## Vacuole proteome of stationary-phase wild-type Saccharomyces cerevisiae (BY4741) (1 to 226 of 1132)

Vacuoles were isolated from wild-type BY4741 baker's yeast grown to stationary phase and analysed by label-free mass spectrometry on a timsTOF Pro. The vacuole is the yeast counterpart of the lysosome, where it handles degradation, ion and metabolite storage, and the uptake of lipid droplets in stationary phase. The study was designed to compare these vacuoles with those from cells lacking Vps35, a core retromer subunit that retrieves cargo proteins from endosomes so they do not continue on to the vacuole.

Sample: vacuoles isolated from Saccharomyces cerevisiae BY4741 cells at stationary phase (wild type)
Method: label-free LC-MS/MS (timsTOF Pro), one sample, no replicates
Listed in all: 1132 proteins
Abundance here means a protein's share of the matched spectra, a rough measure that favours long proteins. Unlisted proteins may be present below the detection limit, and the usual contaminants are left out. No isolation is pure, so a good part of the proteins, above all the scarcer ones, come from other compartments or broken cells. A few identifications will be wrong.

rank,gene,name,abundance (%),usual_location
1,TDH3,Glyceraldehyde-3-phosphate dehydrogenase 3,1.4,cytoplasm and mitochondrion
2,VMA1,V-type proton ATPase catalytic subunit A,0.96,vacuole
3,ENO2,Enolase 2,0.92,cytoplasm
4,VMA2,V-type proton ATPase subunit B,0.87,vacuole
5,YBT1,ATP-dependent bile acid permease,0.79,vacuole
6,VPH1,"V-type proton ATPase subunit a, vacuolar isoform",0.69,vacuole
7,SSA1,Heat shock protein SSA1,0.64,cytoplasm and secreted
8,PEP4,Saccharopepsin,0.61,vacuole
9,PMA1,Plasma membrane ATPase 1,0.57,cell membrane
10,KAR2,Endoplasmic reticulum chaperone BiP,0.54,endoplasmic reticulum
11,PDI1,Protein disulfide-isomerase,0.52,endoplasmic reticulum
12,APE3,Aminopeptidase Y,0.52,vacuole
13,YCF1,Metal resistance protein YCF1,0.52,vacuole
14,VPS13,Intermembrane lipid transfer protein VPS13,0.49,endosome membrane and mitochondrion
15,PDC1,Pyruvate decarboxylase isozyme 1,0.48,cytoplasm and nucleus
16,EFT1,Elongation factor 2,0.45,cytoplasm
17,VTC4,Vacuolar transporter chaperone complex subunit 4,0.45,vacuole and cytoplasm
18,VPS1,Vacuolar protein sorting-associated protein 1,0.45,cytoplasm and cytoskeleton
19,TOR1,Serine/threonine-protein kinase TOR1,0.43,cell membrane and vacuole
20,PGK1,Phosphoglycerate kinase,0.43,cytoplasm and mitochondrion
21,AMS1,Alpha-mannosidase,0.41,vacuole
22,ERG6,Sterol 24-C-methyltransferase ERG6,0.41,microsome and mitochondrion
23,SSC1,"Import motor subunit, mitochondrial",0.41,mitochondrion
24,VMA4,V-type proton ATPase subunit E,0.39,vacuole
25,ACC1,Acetyl-CoA carboxylase,0.39,cytoplasm and endoplasmic reticulum
26,PMC1,Calcium-transporting ATPase 2,0.39,vacuole
27,VTC3,Vacuolar transporter chaperone 3 complex subunit 3,0.38,vacuole and cytoplasm
28,URA2,Multifunctional protein URA2,0.37,cytoplasm
29,FAA1,Long-chain-fatty-acid--CoA ligase 1,0.36,lipid droplet and cell membrane
30,HSP60,"Heat shock protein 60, mitochondrial",0.34,mitochondrion
31,ATP2,"ATP synthase subunit beta, mitochondrial",0.33,mitochondrion
32,HSP82,ATP-dependent molecular chaperone HSP82,0.33,cytoplasm
33,CDC19,Pyruvate kinase 1,0.32,
34,FAS2,Fatty acid synthase subunit alpha,0.32,
35,VMA13,V-type proton ATPase subunit H,0.32,vacuole
36,FRA1,Putative Xaa-Pro aminopeptidase FRA1,0.32,cytoplasm
37,PHO8,Repressible alkaline phosphatase,0.32,vacuole and cytoplasm
38,TEF1,Elongation factor 1-alpha,0.31,cytoplasm and cytoskeleton
39,KOG1,Target of rapamycin complex 1 subunit KOG1,0.29,cell membrane and vacuole
40,TCB1,Tricalbin-1,0.29,cell membrane and endoplasmic reticulum
41,PEP1,Vacuolar protein sorting/targeting protein VPS10,0.29,Golgi and prevacuolar compartment membrane
42,MSC1,Meiotic sister chromatid recombination protein 1,0.28,
43,GPM1,Phosphoglycerate mutase 1,0.28,cytoplasm and mitochondrion
44,SHM2,"Serine hydroxymethyltransferase, cytosolic",0.27,cytoplasm
45,TCB3,Tricalbin-3,0.27,cell membrane and endoplasmic reticulum
46,VAC8,Vacuolar protein 8,0.27,vacuole
47,NCP1,NADPH--cytochrome P450 reductase,0.27,endoplasmic reticulum and mitochondrion
48,VTC2,Vacuolar transporter chaperone complex subunit 2,0.26,vacuole and cytoplasm
49,ADH1,Alcohol dehydrogenase 1,0.26,cytoplasm
50,HXK1,Hexokinase-1,0.25,
51,PGI1,Glucose-6-phosphate isomerase,0.25,cytoplasm and cytosol
52,VPS15,Serine/threonine-protein kinase VPS15,0.25,Golgi and endosome membrane
53,VMA5,V-type proton ATPase subunit C,0.25,vacuole
54,SSB1,Ribosome-associated molecular chaperone SSB1,0.24,cytoplasm
55,AIM6,Altered inheritance of mitochondria protein 6,0.24,
56,MDH1,"Malate dehydrogenase, mitochondrial",0.24,mitochondrion
57,PPN1,Endopolyphosphatase,0.24,vacuole and cytoplasm
58,CPR1,Peptidyl-prolyl cis-trans isomerase,0.24,cytoplasm and nucleus
59,RNY1,Ribonuclease T2-like,0.24,vacuole and cytoplasm
60,APE1,Vacuolar aminopeptidase 1,0.24,vacuole
61,CHC1,Clathrin heavy chain,0.24,cytoplasmic vesicle membrane and membrane
62,ACO1,"Aconitate hydratase, mitochondrial",0.24,mitochondrion and cytoplasm
63,PFF1,Vacuolar membrane protease,0.23,vacuole
64,FAS1,Fatty acid synthase subunit beta,0.23,
65,DAP2,Dipeptidyl aminopeptidase B,0.23,vacuole
66,EHT1,Medium-chain fatty acid ethyl ester synthase/esterase 2,0.23,
67,PRB1,Cerevisin,0.23,vacuole
68,ILV5,"Ketol-acid reductoisomerase, mitochondrial",0.22,mitochondrion
69,LHS1,Heat shock protein 70 homolog LHS1,0.22,endoplasmic reticulum
70,BPT1,Bile pigment transporter 1,0.22,vacuole
71,ACT1,Actin,0.22,cytoplasm and cytoskeleton
72,HSP104,Heat shock protein 104,0.21,cytoplasm and nucleus
73,CPS1,Carboxypeptidase S,0.21,vacuole
74,OYE2,NADPH dehydrogenase 2,0.21,cytoplasm and nucleus
75,TPI1,Triosephosphate isomerase,0.21,
76,IPP1,Inorganic pyrophosphatase,0.21,cytoplasm
77,PDR5,Pleiotropic ABC efflux transporter of multiple drugs,0.21,cell membrane
78,LSP1,Sphingolipid long chain base-responsive protein LSP1,0.21,cytoplasm and cell cortex
79,FET5,Iron transport multicopper oxidase FET5,0.21,cell membrane
80,POR1,Non-selective voltage-gated ion channel 1,0.21,mitochondrion
81,PEP3,Vacuolar membrane protein PEP3,0.21,vacuole
82,SAC1,Phosphatidylinositol-3-phosphatase SAC1,0.21,endoplasmic reticulum and Golgi
83,VPS41,Vacuolar protein sorting-associated protein 41,0.2,vacuole
84,ATP1,"ATP synthase subunit alpha, mitochondrial",0.2,mitochondrion
85,SCP160,Protein SCP160,0.2,endoplasmic reticulum and nucleus
86,VTC5,Vacuole transporter chaperone complex subunit 5,0.2,vacuole
87,RPL8B,Large ribosomal subunit protein eL8B,0.2,cytoplasm
88,ENO1,Enolase 1,0.2,cytoplasm
89,BMH1,Protein BMH1,0.2,
90,RPS3,Small ribosomal subunit protein uS3,0.2,cytoplasm
91,PCS60,Oxalate--CoA ligase,0.19,peroxisome
92,ZEO1,Protein ZEO1,0.19,cell membrane
93,LAP3,"Cysteine proteinase 1, mitochondrial",0.19,cytoplasm and mitochondrion
94,YMR160W,Uncharacterized protein YMR160W,0.19,
95,SSA2,Heat shock protein SSA2,0.19,cytoplasm and secreted
96,PET9,"ADP,ATP carrier protein 2",0.19,mitochondrion
97,CCC1,Protein CCC1,0.19,Golgi and vacuole
98,ADP1,Probable ATP-dependent permease,0.19,endoplasmic reticulum
99,RAS2,Ras-like protein 2,0.19,cell membrane
100,CIT1,"Citrate synthase, mitochondrial",0.19,mitochondrion
101,SPF1,Endoplasmic reticulum transmembrane helix translocase,0.19,endoplasmic reticulum
102,ALD4,"Potassium-activated aldehyde dehydrogenase, mitochondrial",0.19,mitochondrion
103,FKS1,"1,3-beta-glucan synthase component FKS1",0.19,mitochondrion and cell membrane
104,VAS1,"Valine--tRNA ligase, mitochondrial",0.18,cytoplasm and mitochondrion
105,AAT2,"Aspartate aminotransferase, cytoplasmic",0.18,cytoplasm and peroxisome
106,GTT1,Glutathione S-transferase 1,0.18,endoplasmic reticulum
107,GDI1,Rab GDP-dissociation inhibitor,0.18,cytoplasm
108,RTC5,Restriction of telomere capping protein 5,0.18,cytoplasm
109,HXK2,Hexokinase-2,0.18,
110,PDR16,Phosphatidylinositol transfer protein PDR16,0.18,lipid droplet and microsome membrane
111,IML2,Inclusion body clearance protein IML2,0.18,cytoplasm and nucleus
112,DPM1,Dolichol-phosphate mannosyltransferase,0.18,endoplasmic reticulum
113,TKL1,Transketolase 1,0.18,
114,RSP5,E3 ubiquitin-protein ligase RSP5,0.17,cytoplasm and nucleus
115,ALA1,"Alanine--tRNA ligase, mitochondrial",0.17,cytoplasm and mitochondrion
116,APE2,"Aminopeptidase 2, mitochondrial",0.17,periplasm and cytoplasm
117,SSE1,Heat shock protein homolog SSE1,0.17,cytoplasm
118,CDC48,Cell division control protein 48,0.17,microsome and endoplasmic reticulum
119,YNL115C,Uncharacterized vacuolar membrane protein YNL115C,0.17,vacuole
120,CDC60,"Leucine--tRNA ligase, cytoplasmic",0.17,cytoplasm
121,YJU3,Monoglyceride lipase,0.17,lipid droplet and cytoplasm
122,TAL1,Transaldolase,0.17,
123,XRN1,5'-3' exoribonuclease 1,0.17,cytoplasm and perinuclear region
124,FBA1,Fructose-bisphosphate aldolase,0.17,
125,HSP26,Heat shock protein 26,0.17,
126,TDH1,Glyceraldehyde-3-phosphate dehydrogenase 1,0.17,cytoplasm
127,VAM6,Vacuolar morphogenesis protein 6,0.17,vacuole
128,ALD6,"Magnesium-activated aldehyde dehydrogenase, cytosolic",0.17,cytoplasm
129,GSF2,Glucose-signaling factor 2,0.17,endoplasmic reticulum
130,PGM2,Phosphoglucomutase 2,0.17,cytoplasm
131,VMA6,V-type proton ATPase subunit d,0.17,vacuole
132,SCS2,Vesicle-associated membrane protein-associated protein SCS2,0.17,endoplasmic reticulum and nucleus
133,YPK9,Vacuolar cation-transporting ATPase YPK9,0.17,vacuole
134,DOP1,Protein DOP1,0.16,Golgi
135,POM152,Nucleoporin POM152,0.16,nucleus and nuclear pore complex
136,NCR1,NPC intracellular sterol transporter 1-related protein 1,0.15,vacuole
137,PCK1,Phosphoenolpyruvate carboxykinase (ATP),0.15,
138,CWH41,Mannosyl-oligosaccharide glucosidase,0.15,endoplasmic reticulum
139,PMT2,Dolichyl-phosphate-mannose--protein mannosyltransferase 2,0.15,endoplasmic reticulum
140,ILV3,"Dihydroxy-acid dehydratase, mitochondrial",0.15,mitochondrion
141,RRP5,rRNA biogenesis protein RRP5,0.15,nucleus and nucleolus
142,KGD1,"2-oxoglutarate dehydrogenase, mitochondrial",0.15,mitochondrion
143,SHE10,Outer spore wall assembly protein SHE10,0.15,mitochondrion
144,COR1,"Cytochrome b-c1 complex subunit 1, mitochondrial",0.15,mitochondrion
145,GND1,"6-phosphogluconate dehydrogenase, decarboxylating 1",0.14,cytoplasm
146,LPD1,"Dihydrolipoyl dehydrogenase, mitochondrial",0.14,mitochondrion
147,TSA1,Peroxiredoxin TSA1,0.14,cytoplasm
148,DED1,ATP-dependent RNA helicase DED1,0.14,cytoplasm
149,DUG1,Cys-Gly metallodipeptidase DUG1,0.14,cytoplasm and mitochondrion
150,MON2,Protein MON2,0.14,Golgi
151,THS1,"Threonine--tRNA ligase, cytoplasmic",0.14,cytoplasm
152,HXT6,High-affinity hexose transporter HXT6,0.14,membrane
153,ADE6,Phosphoribosylformylglycinamidine synthase,0.14,cytoplasm
154,PAB1,"Polyadenylate-binding protein, cytoplasmic and nuclear",0.14,cytoplasm and nucleus
155,GRS1,"Glycine--tRNA ligase 1, mitochondrial",0.14,cytoplasm and mitochondrion
156,SPT16,FACT complex subunit SPT16,0.14,nucleus and chromosome
157,PHO88,SRP-independent targeting protein 3,0.14,endoplasmic reticulum and mitochondrion
158,YFR006W,Uncharacterized peptidase YFR006W,0.14,membrane
159,RPA190,DNA-directed RNA polymerase I subunit RPA190,0.14,nucleus and nucleolus
160,SEY1,Protein SEY1,0.14,endoplasmic reticulum
161,HSP30,30 kDa heat shock protein,0.14,membrane
162,KAP123,Importin subunit beta-4,0.14,cytoplasm and nucleus
163,PEP5,E3 ubiquitin-protein ligase PEP5,0.14,vacuole
164,RPL4A,Large ribosomal subunit protein uL4A,0.14,cytoplasm and nucleus
165,GCN1,eIF-2-alpha kinase activator GCN1,0.14,cytoplasm
166,YPT7,Ypt/Rab-type GTPase YPT7,0.14,late endosome and vacuole
167,QCR2,"Cytochrome b-c1 complex subunit 2, mitochondrial",0.14,mitochondrion
168,FAA4,Long-chain-fatty-acid--CoA ligase 4,0.14,lipid droplet
169,ADE3,"C-1-tetrahydrofolate synthase, cytoplasmic",0.14,cytoplasm and nucleus
170,ACH1,Acetyl-CoA hydrolase,0.14,cytoplasm
171,HOM6,Homoserine dehydrogenase,0.14,
172,SIS1,Protein SIS1,0.14,cytoplasm and nucleus
173,VPS30,Vacuolar protein sorting-associated protein 30,0.14,endosome membrane and vacuole
174,PHO91,Low-affinity phosphate transporter PHO91,0.13,vacuole
175,TOP2,DNA topoisomerase 2,0.13,nucleus
176,PDB1,"Pyruvate dehydrogenase E1 component subunit beta, mitochondrial",0.13,mitochondrion
177,GPT2,Glycerol-3-phosphate O-acyltransferase 2,0.13,lipid droplet and endoplasmic reticulum
178,ERG9,Squalene synthase ERG9,0.13,endoplasmic reticulum and microsome
179,TGL3,Triacylglycerol lipase 3,0.13,lipid droplet
180,MSC7,Putative aldehyde dehydrogenase-like protein YHR039C,0.13,endoplasmic reticulum
181,TGL1,Sterol esterase TGL1,0.13,lipid droplet and membrane
182,PRC1,Carboxypeptidase Y,0.13,vacuole
183,SEC18,Vesicular-fusion protein SEC18,0.13,cytoplasm
184,RAV1,Regulator of V-ATPase in vacuolar membrane protein 1,0.13,endomembrane system
185,MET6,5-methyltetrahydropteroyltriglutamate--homocysteine methyltransferase,0.13,
186,VPS21,Vacuolar protein sorting-associated protein 21,0.13,endosome membrane and mitochondrion
187,PIL1,Sphingolipid long chain base-responsive protein PIL1,0.13,lipid droplet
188,SYP1,Suppressor of yeast profilin deletion,0.13,bud neck
189,IDP1,"Isocitrate dehydrogenase [NADP], mitochondrial",0.13,mitochondrion
190,YHR202W,Uncharacterized protein YHR202W,0.12,vacuole
191,ATP3,"ATP synthase subunit gamma, mitochondrial",0.12,mitochondrion
192,SEC63,Protein translocation protein SEC63,0.12,endoplasmic reticulum and nucleus
193,IMD3,Inosine-5'-monophosphate dehydrogenase 3,0.12,cytoplasm
194,TCB2,Tricalbin-2,0.12,cell membrane and endoplasmic reticulum
195,APE4,Aspartyl aminopeptidase 4,0.12,cytoplasm and vacuole
196,PET10,Protein PET10,0.12,lipid droplet and membrane
197,RPS2,Small ribosomal subunit protein uS5,0.12,cytoplasm and nucleus
198,RPN2,26S proteasome regulatory subunit RPN2,0.12,
199,MIC60,MICOS complex subunit MIC60,0.12,mitochondrion
200,BEM2,GTPase-activating protein BEM2/IPL2,0.12,
201,RPO21,DNA-directed RNA polymerase II subunit RPB1,0.12,nucleus
202,NOP56,Nucleolar protein 56,0.12,nucleus and nucleolus
203,ASC1,Small ribosomal subunit protein RACK1,0.12,cytoplasm
204,ADO1,Adenosine kinase,0.12,
205,SEC24,Protein transport protein SEC24,0.12,cytoplasm and cytoplasmic vesicle
206,EDE1,EH domain-containing and endocytosis protein 1,0.12,cytoplasm
207,YEF3,Elongation factor 3A,0.12,cytoplasm and cytosol
208,PFK1,ATP-dependent 6-phosphofructokinase subunit alpha,0.12,cytoplasm and mitochondrion
209,RPL3,Large ribosomal subunit protein uL3,0.12,cytoplasm
210,DPL1,Sphingosine-1-phosphate lyase,0.12,endoplasmic reticulum
211,ADE2,Phosphoribosylaminoimidazole carboxylase,0.12,
212,EMC1,ER membrane protein complex subunit 1,0.12,endoplasmic reticulum
213,ADE13,Adenylosuccinate lyase,0.12,
214,HFD1,Fatty aldehyde dehydrogenase HFD1,0.11,lipid droplet and mitochondrion
215,RHO1,GTP-binding protein RHO1,0.11,cell membrane and endosome membrane
216,TUF1,"Elongation factor Tu, mitochondrial",0.11,mitochondrion
217,RPS11A,Small ribosomal subunit protein uS17A,0.11,cytoplasm
218,RMD1,Sporulation protein RMD1,0.11,cytoplasm
219,RPS1A,Small ribosomal subunit protein eS1A,0.11,cytoplasm
220,CYS3,Cystathionine gamma-lyase,0.11,cytoplasm
221,YPT1,GTP-binding protein YPT1,0.11,endoplasmic reticulum and Golgi
222,SEC4,Ras-related protein SEC4,0.11,cytoplasmic vesicle and secretory vesicle membrane
223,KRE6,Beta-glucan synthesis-associated protein KRE6,0.11,Golgi
224,CBR1,NADH-cytochrome b5 reductase 1,0.11,mitochondrion
225,YVC1,Calcium channel YVC1,0.11,vacuole
226,RPL20A,Large ribosomal subunit protein eL20A,0.11,cytoplasm

Vacuolar residents are prominent near the top of the list: V-ATPase subunits (VMA1, VMA2, VPH1, VMA4, VMA13), the proteases PEP4 and APE3, the transporters YBT1, YCF1 and PMC1, and the VTC polyphosphate polymerase complex. However, the most abundant protein is the glycolytic enzyme TDH3, and ENO2, ER chaperones (KAR2, PDI1), plasma-membrane PMA1 and mitochondrial chaperones also rank high, so this is an enriched fraction rather than pure vacuoles. Values are each protein's share of the spectra, not absolute amounts.